**XP_015154772.1 26S proteasome non-ATPase regulatory subunit 11 isoform X3 in Gallus gallus**

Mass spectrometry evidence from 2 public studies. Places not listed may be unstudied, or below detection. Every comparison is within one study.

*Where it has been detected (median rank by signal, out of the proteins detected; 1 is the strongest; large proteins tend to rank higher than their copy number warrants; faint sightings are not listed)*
* DF-1 cells [#150 of 2800 (1 study)]
* DF-1 cells (Gallus gallus with Infectious bursal disease virus) [#200 of 2900 (1 study)]
* upper beak epithelium [#390 of 1500 (1 study)]
* egg tooth [#440 of 1400 (1 study)]